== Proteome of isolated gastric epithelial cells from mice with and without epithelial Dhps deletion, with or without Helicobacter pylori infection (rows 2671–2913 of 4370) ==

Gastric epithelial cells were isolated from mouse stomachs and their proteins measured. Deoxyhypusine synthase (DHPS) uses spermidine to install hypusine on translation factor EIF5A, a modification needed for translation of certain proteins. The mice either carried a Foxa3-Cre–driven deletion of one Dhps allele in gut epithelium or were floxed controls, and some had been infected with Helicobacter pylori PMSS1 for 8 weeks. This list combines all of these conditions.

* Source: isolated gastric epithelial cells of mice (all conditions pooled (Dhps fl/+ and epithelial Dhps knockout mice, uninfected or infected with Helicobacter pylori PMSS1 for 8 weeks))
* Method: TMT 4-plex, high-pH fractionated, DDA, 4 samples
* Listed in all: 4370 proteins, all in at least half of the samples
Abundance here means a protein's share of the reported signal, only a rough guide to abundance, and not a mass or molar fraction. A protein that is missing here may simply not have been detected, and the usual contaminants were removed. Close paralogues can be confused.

RUS family member 1 (Rusf1): 18 ppm; Dystrobrevin alpha (Dtna): 18 ppm; Transcriptional repressor protein YY1 (Yy1): 18 ppm; Cyclin-dependent kinase 2 (Cdk2): 18 ppm; m7GpppX diphosphatase (Dcps): 18 ppm; ETS-related transcription factor Elf-3 (Elf3): 18 ppm; Protein Hook homolog 2 (Hook2): 18 ppm; Large ribosomal subunit protein mL45 (Mrpl45): 18 ppm; Ubiquitin-conjugating enzyme E2 G2 (Ube2g2): 18 ppm; AP2-associated protein kinase 1 (Aak1): 18 ppm; Lipase maturation factor 1 (Lmf1): 18 ppm; Large subunit GTPase 1 homolog (Lsg1): 18 ppm.
Nuclear envelope integral membrane protein 1 (Nemp1): 18 ppm; Ferritin light chain 1 (Ftl1): 18 ppm; Chromatin target of PRMT1 protein (Chtop): 18 ppm; PRA1 family protein 2 (Praf2): 18 ppm; Large ribosomal subunit protein mL64 (Gadd45gip1): 18 ppm; Transcription factor JunB (Junb): 18 ppm; Cytochrome P450 2E1 (Cyp2e1): 18 ppm; Protein mono-ADP-ribosyltransferase PARP12 (Parp12): 18 ppm; Androgen-induced gene 1 protein (Aig1): 18 ppm; Alpha-1-antitrypsin 1-4 (Serpina1d): 18 ppm; Huntingtin (Htt): 18 ppm; 15-hydroxyprostaglandin dehydrogenase [NAD(+)] (Hpgd): 18 ppm.
Protein phosphatase methylesterase 1 (Ppme1): 18 ppm; Uveal autoantigen with coiled-coil domains and ankyrin repeats (Uaca): 18 ppm; SWI/SNF-related matrix-associated actin-dependent regulator of chromatin subfamily E member 1 (Smarce1): 18 ppm; Guanylate-binding protein 7 (Gbp7): 18 ppm; Dual oxidase maturation factor 2 (Duoxa2): 18 ppm; Rho guanine nucleotide exchange factor 7 (Arhgef7): 18 ppm; Hemopexin (Hpx): 18 ppm; Replication protein A 70 kDa DNA-binding subunit (Rpa1): 18 ppm; FYVE and coiled-coil domain-containing protein 1 (Fyco1): 18 ppm; Early endosome antigen 1 (Eea1): 18 ppm; Kinesin-like protein KIF2A (Kif2a): 18 ppm; Cell division cycle protein 16 homolog (Cdc16): 18 ppm.
Glutaminase kidney isoform, mitochondrial (Gls): 18 ppm; H/ACA ribonucleoprotein complex subunit 3 (Nop10): 18 ppm; Signal transducer and transcription activator 6 (Stat6): 18 ppm; General transcription factor II-I (Gtf2i): 18 ppm; Splicing factor 3B subunit 6 (Sf3b6): 18 ppm; Acyl-coenzyme A diphosphatase FITM2 (Fitm2): 18 ppm; Pre-mRNA-splicing factor SYF1 (Xab2): 18 ppm; Proteasome subunit beta type-2 (Psmb2): 17 ppm; ADP-ribosylation factor-like protein 2 (Arl2): 17 ppm; Mitotic spindle assembly checkpoint protein MAD1 (Mad1l1): 17 ppm; Squalene monooxygenase (Sqle): 17 ppm; Translation factor Guf1, mitochondrial (Guf1): 17 ppm.
Rho GDP-dissociation inhibitor 2 (Arhgdib): 17 ppm; Spermatogenesis-defective protein 39 homolog (Vipas39): 17 ppm; Insulin-like growth factor 2 mRNA-binding protein 2 (Igf2bp2): 17 ppm; DnaJ homolog subfamily C member 16 (Dnajc16): 17 ppm; Protein SET (Set): 17 ppm; Glutamyl-tRNA(Gln) amidotransferase subunit B, mitochondrial (Gatb): 17 ppm; Glyoxalase domain-containing protein 5 (Glod5): 17 ppm; Ubiquitin-like protein ISG15 (Isg15): 17 ppm; Polyadenylate-binding protein 2 (Pabpn1): 17 ppm; Serine/threonine-protein kinase N1 (Pkn1): 17 ppm; Transmembrane protein 143 (Tmem143): 17 ppm; Eukaryotic elongation factor 2 kinase (Eef2k): 17 ppm.
NFX1-type zinc finger-containing protein 1 (Znfx1): 17 ppm; Golgin subfamily A member 7 (Golga7): 17 ppm; Dihydropyrimidinase-related protein 3 (Dpysl3): 17 ppm; Large ribosomal subunit protein uL14m (Mrpl14): 17 ppm; Carboxymethylenebutenolidase homolog (Cmbl): 17 ppm; Low molecular weight phosphotyrosine protein phosphatase (Acp1): 17 ppm; Intermembrane lipid transfer protein VPS13A (Vps13a): 17 ppm; Repetin (Rptn): 17 ppm; CYFIP-related Rac1 interactor B (Cyrib): 17 ppm; Selenoprotein F (Selenof): 17 ppm; Nuclear factor NF-kappa-B p105 subunit (Nfkb1): 17 ppm; N-acetylgalactosamine kinase (Galk2): 17 ppm.
WW domain-binding protein 11 (Wbp11): 17 ppm; Large ribosomal subunit protein mL38 (Mrpl38): 17 ppm; Charged multivesicular body protein 1B1 (Chmp1b1): 17 ppm; Nuclear cap-binding protein subunit 2 (Ncbp2): 17 ppm; Caveolae-associated protein 1 (Cavin1): 17 ppm; Lactoylglutathione lyase (Glo1): 17 ppm; ER membrane protein complex subunit 6 (Emc6): 17 ppm; Coiled-coil domain-containing protein 25 (Ccdc25): 17 ppm; Hydroxyacylglutathione hydrolase, mitochondrial (Hagh): 17 ppm; Ribosomal RNA small subunit methyltransferase NEP1 (Emg1): 17 ppm; Syndetin (Vps50): 17 ppm; Translin-associated protein X (Tsnax): 17 ppm.
Rab GDP dissociation inhibitor alpha (Gdi1): 17 ppm; Alpha-aminoadipic semialdehyde synthase, mitochondrial (Aass): 17 ppm; Gamma-interferon-inducible lysosomal thiol reductase (Ifi30): 17 ppm; Coronin-7 (Coro7): 17 ppm; Bystin (Bysl): 17 ppm; Quinone oxidoreductase-like protein 2 (Cryzl2): 17 ppm; E3 ubiquitin-protein ligase DTX3L (Dtx3l): 17 ppm; Brefeldin A-inhibited guanine nucleotide-exchange protein 3 (Arfgef3): 17 ppm; Rho guanine nucleotide exchange factor 1 (Arhgef1): 17 ppm; Alanyl-tRNA editing protein Aarsd1 (Aarsd1): 16 ppm; Prominin-1 (Prom1): 16 ppm; Large ribosomal subunit protein bL28m (Mrpl28): 16 ppm.
DNA ligase 3 (Lig3): 16 ppm; 1-acyl-sn-glycerol-3-phosphate acyltransferase alpha (Agpat1): 16 ppm; Transcriptional regulator ATRX (Atrx): 16 ppm; Septin-11 (Septin11): 16 ppm; Serine/threonine-protein kinase A-Raf (Araf): 16 ppm; Refilin-B (Rflnb): 16 ppm; Insulin receptor (Insr): 16 ppm; Glutathione synthetase (Gss): 16 ppm; N-acylethanolamine-hydrolyzing acid amidase (Naaa): 16 ppm; Protein NipSnap homolog 1 (Nipsnap1): 16 ppm; Small ubiquitin-related modifier 2 (Sumo2): 16 ppm; Transcription factor MafK (Mafk): 16 ppm.
E3 ubiquitin-protein ligase BRE1A (Rnf20): 16 ppm; Thiol S-methyltransferase TMT1B (Tmt1b): 16 ppm; Ubiquitin-conjugating enzyme E2 Q1 (Ube2q1): 16 ppm; Patatin-like phospholipase domain-containing protein 6 (Pnpla6): 16 ppm; Protein PALS1 (Pals1): 16 ppm; BTB/POZ domain-containing protein KCTD12 (Kctd12): 16 ppm; Pyrethroid hydrolase Ces2a (Ces2a): 16 ppm; U3 small nucleolar RNA-associated protein 4 homolog (Utp4): 16 ppm; Nucleolysin TIAR (Tial1): 16 ppm; Trafficking protein particle complex subunit 13 (Trappc13): 16 ppm; Nostrin (Nostrin): 16 ppm; Protein polybromo-1 (Pbrm1): 16 ppm.
Calponin-2 (Cnn2): 16 ppm; Ubiquitin carboxyl-terminal hydrolase 19 (Usp19): 16 ppm; Ribosome biogenesis protein BRX1 homolog (Brix1): 16 ppm; Protein lifeguard 3 (Tmbim1): 16 ppm; Autophagy protein 5 (Atg5): 16 ppm; Dolichol-phosphate mannosyltransferase subunit 3 (Dpm3): 16 ppm; Transcriptional repressor p66 alpha (Gatad2a): 16 ppm; Probable U3 small nucleolar RNA-associated protein 11 (Utp11): 16 ppm; Ras-related protein Rab-13 (Rab13): 16 ppm; Mitochondrial nicotinamide adenine dinucleotide transporter SLC25A51 (Slc25a51): 16 ppm; Deubiquitinase OTUD6B (Otud6b): 16 ppm; GRAM domain-containing protein 4 (Gramd4): 16 ppm.
Nuclear pore glycoprotein p62 (Nup62): 16 ppm; 1,4-alpha-glucan-branching enzyme (Gbe1): 16 ppm; Prostaglandin reductase 2 (Ptgr2): 16 ppm; Rho GTPase-activating protein 12 (Arhgap12): 16 ppm; Serine protease HTRA2, mitochondrial (Htra2): 16 ppm; Cytochrome c oxidase assembly factor 3 homolog, mitochondrial (Coa3): 16 ppm; Ankycorbin (Rai14): 16 ppm; Transient receptor potential cation channel subfamily M member 4 (Trpm4): 16 ppm; Tubulin-folding cofactor B (Tbcb): 16 ppm; Peptidyl-prolyl cis-trans isomerase FKBP3 (Fkbp3): 16 ppm; Small ribosomal subunit protein eS28 (Rps28): 16 ppm; RNA-binding protein 28 (Rbm28): 16 ppm.
Vesicle transport protein SFT2B (Sft2d2): 16 ppm; Serine/arginine repetitive matrix protein 2 (Srrm2): 16 ppm; DDRGK domain-containing protein 1 (Ddrgk1): 15 ppm; Calcium-regulated heat stable protein 1 (Carhsp1): 15 ppm; Protein FAM83B (Fam83b): 15 ppm; Breast carcinoma-amplified sequence 1 homolog (Bcas1): 15 ppm; Signal transducing adapter molecule 2 (Stam2): 15 ppm; 3-keto-steroid reductase/17-beta-hydroxysteroid dehydrogenase 7 (Hsd17b7): 15 ppm; Dolichyl-diphosphooligosaccharide--protein glycosyltransferase subunit TUSC3 (Tusc3): 15 ppm; Chitinase domain-containing protein 1 (Chid1): 15 ppm; Fibronectin type III domain-containing protein 3B (Fndc3b): 15 ppm; Selenoprotein S (Selenos): 15 ppm.
Casein kinase II subunit alpha' (Csnk2a2): 15 ppm; Proton-coupled zinc antiporter SLC30A9, mitochondrial (Slc30a9): 15 ppm; Zinc finger protein castor homolog 1 (Casz1): 15 ppm; Ubiquitin-associated domain-containing protein 2 (Ubac2): 15 ppm; Serine/threonine-protein kinase PAK 1 (Pak1): 15 ppm; Poly(A)-specific ribonuclease PARN (Parn): 15 ppm; Tumor protein p53-inducible protein 11 (Trp53i11): 15 ppm; Protein JTB (Jtb): 15 ppm; Conserved oligomeric Golgi complex subunit 8 (Cog8): 15 ppm; Flap endonuclease 1 (Fen1): 15 ppm; Signal-transducing adaptor protein 2 (Stap2): 15 ppm; Microfibrillar-associated protein 1B (Mfap1b): 15 ppm.
Small nuclear ribonucleoprotein Sm D1 (Snrpd1): 15 ppm; U6 snRNA-associated Sm-like protein LSm4 (Lsm4): 15 ppm; Mitochondrial import inner membrane translocase subunit Tim21 (Timm21): 15 ppm; Kelch-like ECH-associated protein 1 (Keap1): 15 ppm; U2 small nuclear ribonucleoprotein B'' (Snrpb2): 15 ppm; Retinol-binding protein 2 (Rbp2): 15 ppm; Mitochondrial fission factor (Mff): 15 ppm; N-alpha-acetyltransferase 50 (Naa50): 15 ppm; Glutathione S-transferase Mu 5 (Gstm5): 15 ppm; Supervillin (Svil): 15 ppm; VPS35 endosomal protein-sorting factor-like (Vps35l): 15 ppm; Small ribosomal subunit protein uS10m (Mrps10): 15 ppm.
Inhibitor of nuclear factor kappa-B kinase subunit alpha (Chuk): 15 ppm; Epidermal growth factor receptor substrate 15 (Eps15): 15 ppm; Membrane-bound acylglycerophosphatidylinositol O-acyltransferase MBOAT7 (Mboat7): 15 ppm; Zinc finger and BTB domain-containing protein 7B (Zbtb7b): 15 ppm; Serine/arginine-rich splicing factor 9 (Srsf9): 15 ppm; Endosome/lysosome-associated apoptosis and autophagy regulator 1 (Elapor1): 15 ppm; Mitochondrial import inner membrane translocase subunit Tim22 (Timm22): 15 ppm; 45 kDa calcium-binding protein (Sdf4): 15 ppm; Uroporphyrinogen decarboxylase (Urod): 15 ppm; Peroxisomal membrane protein 4 (Pxmp4): 15 ppm; Ganglioside GM2 activator (Gm2a): 15 ppm; Large ribosomal subunit protein uL30-like 1 (Rpl7l1): 15 ppm.
Far upstream element-binding protein 1 (Fubp1): 15 ppm; Prenylcysteine oxidase 1-like (Pcyox1l): 15 ppm; Tryptophan--tRNA ligase, mitochondrial (Wars2): 15 ppm; Sickle tail protein (Skt): 15 ppm; DnaJ homolog subfamily C member 25 (Dnajc25): 15 ppm; Dystrophin (Dmd): 15 ppm; Protein argonaute-2 (Ago2): 15 ppm; Kunitz-type protease inhibitor 1 (Spint1): 15 ppm; Ubiquitin-fold modifier 1 (Ufm1): 15 ppm; LIM domain kinase 2 (Limk2): 15 ppm; Cleavage stimulation factor subunit 3 (Cstf3): 15 ppm; BAG family molecular chaperone regulator 5 (Bag5): 15 ppm.
Protein YIF1A (Yif1a): 15 ppm; ADP-ribosylation factor-binding protein GGA1 (Gga1): 15 ppm; CCHC-type zinc finger nucleic acid binding protein (Cnbp): 15 ppm; Reticulophagy regulator 3 (Retreg3): 15 ppm; Apoptosis regulator BAX (Bax): 15 ppm; YTH domain-containing family protein 2 (Ythdf2): 14 ppm; Serine/threonine-protein phosphatase 6 regulatory ankyrin repeat subunit B (Ankrd44): 14 ppm; GPI ethanolamine phosphate transferase 3, catalytic subunit (Pigo): 14 ppm; Liprin-beta-2 (Ppfibp2): 14 ppm; Mitochondrial import receptor subunit TOM40B (Tomm40l): 14 ppm; Deoxynucleotidyltransferase terminal-interacting protein 2 (Dnttip2): 14 ppm; Fructose-1,6-bisphosphatase isozyme 2 (Fbp2): 14 ppm.
Mitoguardin 2 (Miga2): 14 ppm; Protein phosphatase 1 regulatory subunit 7 (Ppp1r7): 14 ppm; U3 small nucleolar RNA-interacting protein 2 (Rrp9): 14 ppm; Adiponectin receptor protein 2 (Adipor2): 14 ppm; MAGUK p55 subfamily member 7 (Mpp7): 14 ppm; Histone-lysine N-methyltransferase MECOM (Mecom): 14 ppm; Synaptogyrin-1 (Syngr1): 14 ppm; Putative divalent cation/proton antiporter TMEM165 (Tmem165): 14 ppm; Cleavage and polyadenylation specificity factor subunit 6 (Cpsf6): 14 ppm; Protein THEM6 (Them6): 14 ppm; Carboxypeptidase Q (Cpq): 14 ppm; Rab11 family-interacting protein 1 (Rab11fip1): 14 ppm.
RNA-binding protein 3 (Rbm3): 14 ppm; Mitochondrial intermembrane space import and assembly protein 40 (Chchd4): 14 ppm; Alanine aminotransferase 1 (Gpt): 14 ppm; Centromere/kinetochore protein zw10 homolog (Zw10): 14 ppm; Pyruvate dehydrogenase phosphatase regulatory subunit, mitochondrial (Pdpr): 14 ppm; Sec1 family domain-containing protein 2 (Scfd2): 14 ppm; RAC-beta serine/threonine-protein kinase (Akt2): 14 ppm; Alanine--tRNA ligase, mitochondrial (Aars2): 14 ppm; MICOS complex subunit Mic25 (Chchd6): 14 ppm; Amyloid-beta precursor protein (App): 14 ppm; Serine/threonine-protein kinase 26 (Stk26): 14 ppm; Leucine-rich repeat-containing protein 57 (Lrrc57): 14 ppm.
Glucose-6-phosphate exchanger SLC37A1 (Slc37a1): 14 ppm; Mitochondrial fission regulator 1-like (Mtfr1l): 14 ppm; Tetratricopeptide repeat protein 38 (Ttc38): 14 ppm.